## Protein content of proliferating immortalized human skeletal myoblasts (7304.1 line) (rows 1–395 of 1978)

Immortalized human skeletal muscle precursor cells of the 7304.1 line were grown as dividing myoblasts in a growth medium containing fetal calf serum, bFGF, EGF and dexamethasone. Whole-cell lysates were digested with trypsin and measured by label-free mass spectrometry. These cultures are the undifferentiated reference for a study of how the deubiquitinase USP18 influences muscle cell differentiation.

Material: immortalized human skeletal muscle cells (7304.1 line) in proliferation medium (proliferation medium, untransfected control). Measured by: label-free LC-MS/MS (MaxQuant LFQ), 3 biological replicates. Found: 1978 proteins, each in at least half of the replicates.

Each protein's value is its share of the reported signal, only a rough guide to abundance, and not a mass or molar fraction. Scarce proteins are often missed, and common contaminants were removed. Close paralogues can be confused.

rank	gene	description	share (%)
1	ACTC1/ACTA2/ACTG2	Actin, alpha cardiac muscle 1	8.9
2	ACTB/ACTG1	Actin, cytoplasmic 1	6
3	GAPDH	Glyceraldehyde-3-phosphate dehydrogenase	5.6
4	EEF1A1/EEF1A1P5/EEF1A2	Elongation factor 1-alpha 1	2.7
5	TUBA1B	Tubulin alpha-1B chain	2.4
6	ENO1	Alpha-enolase	2.1
7	LDHA	L-lactate dehydrogenase A chain	2.1
8	ANXA2/ANXA2P2	Annexin A2	1.7
9	FLNA	Filamin-A	1.7
10	TUBB4B	Tubulin beta-4B chain	1.7
11	MYH9	Myosin-9	1.6
12	PKM	Pyruvate kinase PKM	1.5
13	ALDOA	Fructose-bisphosphate aldolase A	1.4
14	HSPB1	Heat shock protein beta-1	1.2
15	TPI1	Triosephosphate isomerase	1.1
16	PPIA	Peptidyl-prolyl cis-trans isomerase A	1.1
17	PGK1	Phosphoglycerate kinase 1	1.1
18	HSPA8	Heat shock cognate 71 kDa protein	1.1
19	ANXA5	Annexin A5	1
20	FLNC	Filamin-C	1
21	HSP90AB1	Heat shock protein HSP 90-beta	0.94
22	HSP90B1	Endoplasmin	0.9
23	AHNAK	Neuroblast differentiation-associated protein AHNAK	0.84
24	PFN1	Profilin-1	0.83
25	HSPA5	Endoplasmic reticulum chaperone BiP	0.7
26	SERPINH1	Serpin H1	0.56
27	P4HB	Protein disulfide-isomerase	0.56
28	EEF2	Elongation factor 2	0.55
29	TUBB	Tubulin beta chain	0.48
30	TLN1	Talin-1	0.46
31	MSN	Moesin	0.42
32	CLTC	Clathrin heavy chain 1	0.41
33	PDIA3	Protein disulfide-isomerase A3	0.4
34	PGAM1	Phosphoglycerate mutase 1	0.39
35	LDHB	L-lactate dehydrogenase B chain	0.36
36	VIM	Vimentin	0.35
37	TAGLN2	Transgelin-2	0.34
38	PRDX1	Peroxiredoxin-1	0.34
39	CALD1	Caldesmon	0.33
40	EIF4A1	Eukaryotic initiation factor 4A-I	0.33
41	VCL	Vinculin	0.32
42	HSP90AA1	Heat shock protein HSP 90-alpha	0.32
43	CFL1	Cofilin-1	0.31
44	DYNC1H1	Cytoplasmic dynein 1 heavy chain 1	0.31
45	HSPD1	60 kDa heat shock protein, mitochondrial	0.27
46	ANXA1	Annexin A1	0.26
47	GPI	Glucose-6-phosphate isomerase	0.26
48	GSTP1	Glutathione S-transferase P	0.26
49	CALR	Calreticulin	0.26
50	TAGLN	Transgelin	0.25
51	NME2	Nucleoside diphosphate kinase B	0.25
52	GANAB	Neutral alpha-glucosidase AB	0.25
53	YWHAZ	14-3-3 protein zeta/delta	0.25
54	DES	Desmin	0.25
55	PALLD	Palladin	0.25
56	LGALS1	Galectin-1	0.24
57	LASP1	LIM and SH3 domain protein 1	0.23
58	TPM4	Tropomyosin alpha-4 chain	0.22
59	RAN	GTP-binding nuclear protein Ran	0.22
60	ACTN1	Alpha-actinin-1	0.21
61	VCP	Transitional endoplasmic reticulum ATPase	0.21
62	H4C1	Histone H4	0.2
63	ANXA6	Annexin A6	0.19
64	ACTN4	Alpha-actinin-4	0.19
65	GSN	Gelsolin	0.19
66	EEF1G	Elongation factor 1-gamma	0.19
67	THBS1	Thrombospondin-1	0.19
68	UBA1	Ubiquitin-like modifier-activating enzyme 1	0.19
69	FSCN1	Fascin	0.19
70	HMGB1	High mobility group protein B1	0.18
71	ACAD9	Complex I assembly factor ACAD9, mitochondrial	0.18
72	ATP5F1B	ATP synthase F(1) complex subunit beta, mitochondrial	0.18
73	PDIA4	Protein disulfide-isomerase A4	0.18
74	WDR1	WD repeat-containing protein 1	0.18
75	NCL	Nucleolin	0.18
76	GDI2	Rab GDP dissociation inhibitor beta	0.17
77	YWHAE	14-3-3 protein epsilon	0.17
78	RPL4	Large ribosomal subunit protein uL4	0.17
79	XRCC6	X-ray repair cross-complementing protein 6	0.16
80	PPIB	Peptidyl-prolyl cis-trans isomerase B	0.16
81	PDIA6	Protein disulfide-isomerase A6	0.16
82	PRKDC	DNA-dependent protein kinase catalytic subunit	0.16
83	CANX	Calnexin	0.16
84	CCT2	T-complex protein 1 subunit beta	0.16
85	P4HA2	Prolyl 4-hydroxylase subunit alpha-2	0.15
86	MDH2	Malate dehydrogenase, mitochondrial	0.15
87	CLIC1	Chloride intracellular channel protein 1	0.15
88	TKT	Transketolase	0.15
89	SEPTIN7	Septin-7	0.14
90	LMNA	Prelamin-A/C	0.14
91	NNMT	Nicotinamide N-methyltransferase	0.14
92	HSPA9	Stress-70 protein, mitochondrial	0.14
93	HNRNPK	Heterogeneous nuclear ribonucleoprotein K	0.14
94	GBE1	1,4-alpha-glucan-branching enzyme	0.14
95	P4HA1	Prolyl 4-hydroxylase subunit alpha-1	0.13
96	RPL6	Large ribosomal subunit protein eL6	0.13
97	EIF5A/EIF5A2/EIF5AL1	Eukaryotic translation initiation factor 5A-1	0.13
98	NPEPPS	Puromycin-sensitive aminopeptidase	0.13
99	RPL7	Large ribosomal subunit protein uL30	0.13
100	CKAP4	Cytoskeleton-associated protein 4	0.13
101	RPS27A/UBA52/UBB/…	Ubiquitin-ribosomal protein eS31 fusion protein	0.13
102	CCT8	T-complex protein 1 subunit theta	0.13
103	H2AC14/H2AC12/H2AJ/…	Histone H2A type 1-J	0.13
104	TUBB3	Tubulin beta-3 chain	0.12
105	STMN1	Stathmin	0.12
106	ARHGDIA	Rho GDP-dissociation inhibitor 1	0.12
107	MYL6	Myosin light polypeptide 6	0.12
108	RPSA	Small ribosomal subunit protein uS2	0.12
109	DPYSL2	Dihydropyrimidinase-related protein 2	0.12
110	ITGB1	Integrin beta-1	0.11
111	RPL7A	Large ribosomal subunit protein eL8	0.11
112	RTN4	Reticulon-4	0.11
113	ATP5F1A	ATP synthase F(1) complex subunit alpha, mitochondrial	0.11
114	YWHAB	14-3-3 protein beta/alpha	0.11
115	TUBB6	Tubulin beta-6 chain	0.11
116	PTBP1	Polypyrimidine tract-binding protein 1	0.11
117	NES	Nestin	0.11
118	CAP1	Adenylyl cyclase-associated protein 1	0.11
119	XRCC5	X-ray repair cross-complementing protein 5	0.11
120	SPARC	SPARC	0.11
121	TCP1	T-complex protein 1 subunit alpha	0.11
122	RPS3A	Small ribosomal subunit protein eS1	0.1
123	CSE1L	Exportin-2	0.1
124	KPNB1	Importin subunit beta-1	0.1
125	CCT3	T-complex protein 1 subunit gamma	0.1
126	YWHAQ	14-3-3 protein theta	0.1
127	SEPTIN9	Septin-9	0.1
128	SEPTIN2	Septin-2	0.1
129	MVP	Major vault protein	0.1
130	CCT4	T-complex protein 1 subunit delta	0.1
131	RPS3	Small ribosomal subunit protein uS3	0.1
132	MAP4	Microtubule-associated protein 4	0.1
133	PLOD2	Procollagen-lysine,2-oxoglutarate 5-dioxygenase 2	0.099
134	TALDO1	Transaldolase	0.099
135	FASN	Fatty acid synthase	0.098
136	CLIC4	Chloride intracellular channel protein 4	0.097
137	CCT6A	T-complex protein 1 subunit zeta	0.094
138	RPS8	Small ribosomal subunit protein eS8	0.093
139	UGP2	UTP--glucose-1-phosphate uridylyltransferase	0.092
140	NPM1	Nucleophosmin	0.091
141	RPL13	Large ribosomal subunit protein eL13	0.091
142	HNRNPL	Heterogeneous nuclear ribonucleoprotein L	0.09
143	RPS9	Small ribosomal subunit protein uS4	0.089
144	RPS4X	Small ribosomal subunit protein eS4, X isoform	0.088
145	PRDX6	Peroxiredoxin-6	0.088
146	COPA	Coatomer subunit alpha	0.088
147	PCBP1	Poly(rC)-binding protein 1	0.088
148	CCT5	T-complex protein 1 subunit epsilon	0.087
149	CTSD	Cathepsin D	0.087
150	CAND1	Cullin-associated NEDD8-dissociated protein 1	0.087
151	EEF1D	Elongation factor 1-delta	0.086
152	PLIN3	Perilipin-3	0.086
153	SPTBN1	Spectrin beta chain, non-erythrocytic 1	0.085
154	FERMT2	Fermitin family homolog 2	0.084
155	CALU	Calumenin	0.081
156	PFKP	ATP-dependent 6-phosphofructokinase, platelet type	0.081
157	RPL5	Large ribosomal subunit protein uL18	0.08
158	RCN1	Reticulocalbin-1	0.08
159	RPS18	Small ribosomal subunit protein uS13	0.08
160	CTSB	Cathepsin B	0.08
161	RACK1	Small ribosomal subunit protein RACK1	0.08
162	ARF1/ARF3	ADP-ribosylation factor 1	0.08
163	PGD	6-phosphogluconate dehydrogenase, decarboxylating	0.078
164	FLNB	Filamin-B	0.078
165	RPS7	Small ribosomal subunit protein eS7	0.078
166	SH3BGRL3	SH3 domain-binding glutamic acid-rich-like protein 3	0.078
167	MDH1	Malate dehydrogenase, cytoplasmic	0.077
168	ZYX	Zyxin	0.077
169	RPN1	Dolichyl-diphosphooligosaccharide--protein glycosyltransferase subunit 1	0.077
170	CYB5R3	NADH-cytochrome b5 reductase 3	0.077
171	RPS2	Small ribosomal subunit protein uS5	0.077
172	FKBP5	Peptidyl-prolyl cis-trans isomerase FKBP5	0.077
173	EHD2	EH domain-containing protein 2	0.077
174	ACSL1	Long-chain-fatty-acid--CoA ligase 1	0.076
175	MYO1C	Unconventional myosin-Ic	0.076
176	HNRNPA1/HNRNPA1L2	Heterogeneous nuclear ribonucleoprotein A1	0.076
177	IMPDH2	Inosine-5'-monophosphate dehydrogenase 2	0.076
178	HNRNPU	Heterogeneous nuclear ribonucleoprotein U	0.076
179	HNRNPA2B1	Heterogeneous nuclear ribonucleoproteins A2/B1	0.075
180	H1-2/H1-4/H1-3/…	Histone H1.2	0.075
181	EIF3A	Eukaryotic translation initiation factor 3 subunit A	0.075
182	RPL27	Large ribosomal subunit protein eL27	0.075
183	CCT7	T-complex protein 1 subunit eta	0.075
184	H3C15	Histone H3.2	0.075
185	SEPTIN11	Septin-11	0.075
186	H2BC13/H2BC14/H2BC15/…	Histone H2B type 1-L	0.075
187	PARK7	Parkinson disease protein 7	0.074
188	SHMT2	Serine hydroxymethyltransferase, mitochondrial	0.074
189	RPLP0/RPLP0P6	Large ribosomal subunit protein uL10	0.074
190	ACLY	ATP-citrate synthase	0.073
191	GLUD1/GLUD2	Glutamate dehydrogenase 1, mitochondrial	0.073
192	MACF1	Microtubule-actin cross-linking factor 1, isoforms 1/2/3/4/5	0.073
193	RPS13	Small ribosomal subunit protein uS15	0.072
194	YBX1	Y-box-binding protein 1	0.072
195	TUFM	Elongation factor Tu, mitochondrial	0.072
196	RPL10A	Large ribosomal subunit protein uL1	0.072
197	HSPA4	Heat shock 70 kDa protein 4	0.071
198	RPL23A	Large ribosomal subunit protein uL23	0.071
199	SSB	Lupus La protein	0.071
200	S100A11	Protein S100-A11	0.07
201	EPRS1	Bifunctional glutamate/proline--tRNA ligase	0.07
202	NAP1L1	Nucleosome assembly protein 1-like 1	0.069
203	GARS1	Glycine--tRNA ligase	0.068
204	LRRC59	Leucine-rich repeat-containing protein 59	0.068
205	CSRP1	Cysteine and glycine-rich protein 1	0.068
206	MYL12A/MYL12B	Myosin regulatory light chain 12A	0.068
207	PLOD1	Procollagen-lysine,2-oxoglutarate 5-dioxygenase 1	0.067
208	HDLBP	Vigilin	0.067
209	PEBP1	Phosphatidylethanolamine-binding protein 1	0.067
210	PRKCSH	Glucosidase 2 subunit beta	0.066
211	PSMD11	26S proteasome non-ATPase regulatory subunit 11	0.066
212	NIBAN2	Protein Niban 2	0.066
213	YWHAG	14-3-3 protein gamma	0.066
214	KIF5B	Kinesin-1 heavy chain	0.065
215	RPL3	Large ribosomal subunit protein uL3	0.065
216	S100A6	Protein S100-A6	0.065
217	CS	Citrate synthase, mitochondrial	0.064
218	HK1	Hexokinase-1	0.064
219	RPLP2	Large ribosomal subunit protein P2	0.064
220	KHSRP	Far upstream element-binding protein 2	0.063
221	LRPPRC	Leucine-rich PPR motif-containing protein, mitochondrial	0.062
222	HSPA1B/HSPA1A	Heat shock 70 kDa protein 1B	0.061
223	PPP2R1A	Serine/threonine-protein phosphatase 2A 65 kDa regulatory subunit A alpha isoform	0.061
224	RAB1A	Ras-related protein Rab-1A	0.061
225	ACTR3	Actin-related protein 3	0.06
226	HNRNPD	Heterogeneous nuclear ribonucleoprotein D0	0.06
227	HSPE1	10 kDa heat shock protein, mitochondrial	0.06
228	TPT1	Translationally-controlled tumor protein	0.059
229	SLC25A6	ADP/ATP translocase 3	0.059
230	CAPZA1	F-actin-capping protein subunit alpha-1	0.059
231	PABPC1	Polyadenylate-binding protein 1	0.059
232	MTHFD1	C-1-tetrahydrofolate synthase, cytoplasmic	0.058
233	SERBP1	SERPINE1 mRNA-binding protein 1	0.058
234	RPL18	Large ribosomal subunit protein eL18	0.058
235	TUBB2A	Tubulin beta-2A chain	0.057
236	STIP1	Stress-induced-phosphoprotein 1	0.057
237	PGM1	Phosphoglucomutase-1	0.057
238	AHCY	Adenosylhomocysteinase	0.057
239	ACTR2	Actin-related protein 2	0.057
240	PRDX3	Thioredoxin-dependent peroxide reductase, mitochondrial	0.057
241	RPL26/RPL26L1	Large ribosomal subunit protein uL24	0.057
242	RPL14	Large ribosomal subunit protein eL14	0.056
243	COPB1	Coatomer subunit beta	0.056
244	RPS16	Small ribosomal subunit protein uS9	0.056
245	HINT1	Adenosine 5'-monophosphoramidase HINT1	0.055
246	PA2G4	Proliferation-associated protein 2G4	0.055
247	PSMD2	26S proteasome non-ATPase regulatory subunit 2	0.055
248	IPO5	Importin-5	0.055
249	CORO1C	Coronin-1C	0.055
250	PSAT1	Phosphoserine aminotransferase	0.055
251	ATIC	Bifunctional purine biosynthesis protein ATIC	0.055
252	SND1	Staphylococcal nuclease domain-containing protein 1	0.055
253	PAICS	Bifunctional phosphoribosylaminoimidazole carboxylase/phosphoribosylaminoimidazole succinocarboxamide synthetase	0.054
254	MAPRE1	Microtubule-associated protein RP/EB family member 1	0.054
255	RPL21	Large ribosomal subunit protein eL21	0.054
256	TPM1	Tropomyosin alpha-1 chain	0.054
257	TXNDC5	Thioredoxin domain-containing protein 5	0.054
258	RPL35	Large ribosomal subunit protein uL29	0.054
259	RPS19	Small ribosomal subunit protein eS19	0.053
260	TRIM28	Transcription intermediary factor 1-beta	0.053
261	HNRNPM	Heterogeneous nuclear ribonucleoprotein M	0.053
262	TXNRD1	Thioredoxin reductase 1, cytoplasmic	0.053
263	LRP1	Prolow-density lipoprotein receptor-related protein 1	0.053
264	G6PD	Glucose-6-phosphate 1-dehydrogenase	0.052
265	ARCN1	Coatomer subunit delta	0.052
266	FN1	Fibronectin	0.052
267	GSR	Glutathione reductase, mitochondrial	0.051
268	RPL18A	Large ribosomal subunit protein eL20	0.051
269	MIF	Macrophage migration inhibitory factor	0.051
270	IQGAP1	Ras GTPase-activating-like protein IQGAP1	0.05
271	RPL11	Large ribosomal subunit protein uL5	0.05
272	MAT2A	S-adenosylmethionine synthase isoform type-2	0.05
273	CSRP2	Cysteine and glycine-rich protein 2	0.05
274	ARPC2	Actin-related protein 2/3 complex subunit 2	0.049
275	SFPQ	Splicing factor, proline- and glutamine-rich	0.049
276	SEC31A	Protein transport protein Sec31A	0.049
277	YWHAH	14-3-3 protein eta	0.049
278	AARS1	Alanine--tRNA ligase, cytoplasmic	0.048
279	RPS6	Small ribosomal subunit protein eS6	0.048
280	KLHL41	Kelch-like protein 41	0.048
281	CAPZB	F-actin-capping protein subunit beta	0.048
282	RPL15	Large ribosomal subunit protein eL15	0.047
283	EIF3B	Eukaryotic translation initiation factor 3 subunit B	0.047
284	IDH2	Isocitrate dehydrogenase [NADP], mitochondrial	0.047
285	DDX39B	Spliceosome RNA helicase DDX39B	0.047
286	CAVIN1	Caveolae-associated protein 1	0.047
287	PRDX4	Peroxiredoxin-4	0.046
288	FKBP1A	Peptidyl-prolyl cis-trans isomerase FKBP1A	0.046
289	CNN3	Calponin-3	0.046
290	EIF3C/EIF3CL	Eukaryotic translation initiation factor 3 subunit C	0.046
291	PREP	Prolyl endopeptidase	0.046
292	RPS14	Small ribosomal subunit protein uS11	0.045
293	RPL22	Large ribosomal subunit protein eL22	0.045
294	COPG1	Coatomer subunit gamma-1	0.045
295	SEC23A	Protein transport protein Sec23A	0.045
296	UGGT1	UDP-glucose:glycoprotein glucosyltransferase 1	0.045
297	TBCA	Tubulin-specific chaperone A	0.045
298	RPL8	Large ribosomal subunit protein uL2	0.045
299	RPS10	Small ribosomal subunit protein eS10	0.045
300	UBE2N/UBE2NL	Ubiquitin-conjugating enzyme E2 N	0.045
301	PSMA7	Proteasome subunit alpha type-7	0.044
302	PTMA	Prothymosin alpha	0.044
303	ANP32A	Acidic leucine-rich nuclear phosphoprotein 32 family member A	0.044
304	HYOU1	Hypoxia up-regulated protein 1	0.044
305	PSMA6	Proteasome subunit alpha type-6	0.044
306	LARS1	Leucine--tRNA ligase, cytoplasmic	0.044
307	ATP2B1	Plasma membrane calcium-transporting ATPase 1	0.044
308	ERO1A	ERO1-like protein alpha	0.044
309	RPL28	Large ribosomal subunit protein eL28	0.043
310	RPL17	Large ribosomal subunit protein uL22	0.043
311	PYGB	Glycogen phosphorylase, brain form	0.043
312	PSMD3	26S proteasome non-ATPase regulatory subunit 3	0.043
313	RARS1	Arginine--tRNA ligase, cytoplasmic	0.043
314	AP2B1	AP-2 complex subunit beta	0.043
315	EIF3L	Eukaryotic translation initiation factor 3 subunit L	0.043
316	RPL12	Large ribosomal subunit protein uL11	0.042
317	GOT2	Aspartate aminotransferase, mitochondrial	0.042
318	NACA	Nascent polypeptide-associated complex subunit alpha, muscle-specific form	0.042
319	COPB2	Coatomer subunit beta'	0.042
320	CNN2	Calponin-2	0.041
321	AKR1B1	Aldo-keto reductase family 1 member B1	0.041
322	PCBP2	Poly(rC)-binding protein 2	0.041
323	CAP2	Adenylyl cyclase-associated protein 2	0.041
324	RDX	Radixin	0.041
325	RPL24	Large ribosomal subunit protein eL24	0.04
326	DARS1	Aspartate--tRNA ligase, cytoplasmic	0.04
327	HADHA	Trifunctional enzyme subunit alpha, mitochondrial	0.04
328	SYNPO2	Synaptopodin-2	0.04
329	ILK	Scaffold protein ILK	0.04
330	DNAJB4	DnaJ homolog subfamily B member 4	0.04
331	IARS1	Isoleucine--tRNA ligase, cytoplasmic	0.04
332	DCTN2	Dynactin subunit 2	0.04
333	RPL19	Large ribosomal subunit protein eL19	0.039
334	SLC3A2	Amino acid transporter heavy chain SLC3A2	0.039
335	EIF4G1	Eukaryotic translation initiation factor 4 gamma 1	0.038
336	XPO1	Exportin-1	0.038
337	VARS1	Valine--tRNA ligase	0.038
338	PSME2	Proteasome activator complex subunit 2	0.038
339	ARPC4	Actin-related protein 2/3 complex subunit 4	0.038
340	PCNA	Proliferating cell nuclear antigen	0.038
341	GCN1	Stalled ribosome sensor GCN1	0.038
342	NONO	Non-POU domain-containing octamer-binding protein	0.038
343	RPL27A	Large ribosomal subunit protein uL15	0.038
344	PSMC6	26S proteasome regulatory subunit 10B	0.038
345	NAMPT	Nicotinamide phosphoribosyltransferase	0.038
346	S100A4	Protein S100-A4	0.037
347	TRIM72	Tripartite motif-containing protein 72	0.037
348	UGDH	UDP-glucose 6-dehydrogenase	0.037
349	RPL9	Large ribosomal subunit protein uL6	0.037
350	ILF2	Interleukin enhancer-binding factor 2	0.037
351	SOD2	Superoxide dismutase [Mn], mitochondrial	0.037
352	SRSF3	Serine/arginine-rich splicing factor 3	0.037
353	RPS25	Small ribosomal subunit protein eS25	0.037
354	NME1	Nucleoside diphosphate kinase A	0.037
355	PSMA1	Proteasome subunit alpha type-1	0.037
356	DDX17	Probable ATP-dependent RNA helicase DDX17	0.037
357	CAPN2	Calpain-2 catalytic subunit	0.036
358	ACO2	Aconitate hydratase, mitochondrial	0.036
359	GSTO1	Glutathione S-transferase omega-1	0.036
360	RPN2	Dolichyl-diphosphooligosaccharide--protein glycosyltransferase subunit 2	0.036
361	ILF3	Interleukin enhancer-binding factor 3	0.036
362	RPS15A	Small ribosomal subunit protein uS8	0.036
363	ALDH1B1	Aldehyde dehydrogenase X, mitochondrial	0.036
364	RPS20	Small ribosomal subunit protein uS10	0.035
365	ABCE1	ATP-binding cassette sub-family E member 1	0.035
366	RPL38	Large ribosomal subunit protein eL38	0.035
367	RAD23B	UV excision repair protein RAD23 homolog B	0.035
368	SYNCRIP	Heterogeneous nuclear ribonucleoprotein Q	0.035
369	MAP1B	Microtubule-associated protein 1B	0.035
370	RANBP1	Ran-specific GTPase-activating protein	0.035
371	RPS23	Small ribosomal subunit protein uS12	0.035
372	TPM3	Tropomyosin alpha-3 chain	0.035
373	PDCD6IP	Programmed cell death 6-interacting protein	0.035
374	SEC22B	Vesicle-trafficking protein SEC22b	0.035
375	SPTAN1	Spectrin alpha chain, non-erythrocytic 1	0.034
376	PRDX5	Peroxiredoxin-5, mitochondrial	0.034
377	PDLIM7	PDZ and LIM domain protein 7	0.034
378	ESD	S-formylglutathione hydrolase	0.034
379	YARS1	Tyrosine--tRNA ligase, cytoplasmic	0.034
380	CDKN2A	Cyclin-dependent kinase inhibitor 2A	0.033
381	PLEC	Plectin	0.033
382	RPS11	Small ribosomal subunit protein uS17	0.033
383	IPO7	Importin-7	0.033
384	EIF3I	Eukaryotic translation initiation factor 3 subunit I	0.033
385	USO1	General vesicular transport factor p115	0.033
386	RNH1	Ribonuclease inhibitor	0.033
387	STRAP	Serine-threonine kinase receptor-associated protein	0.033
388	ACADVL	Very long-chain specific acyl-CoA dehydrogenase, mitochondrial	0.032
389	APEX1	DNA repair nuclease/redox regulator APEX1	0.032
390	RPL10	Large ribosomal subunit protein uL16	0.032
391	HSD17B4	Peroxisomal multifunctional enzyme type 2	0.032
392	RSU1	Ras suppressor protein 1	0.032
393	RAB6A	Ras-related protein Rab-6A	0.032
394	PSMD13	26S proteasome non-ATPase regulatory subunit 13	0.032
395	CDC42	Cell division control protein 42 homolog	0.032

Actins, glycolytic enzymes such as GAPDH, ENO1, LDHA and PKM, tubulins, translation elongation factors and chaperones lead the list, as expected for proliferating cultured cells. Collagen-processing and ER proteins such as SERPINH1, P4HB and PDIA3 are also prominent. Sarcomeric markers such as TNNI1 are present only at very low levels.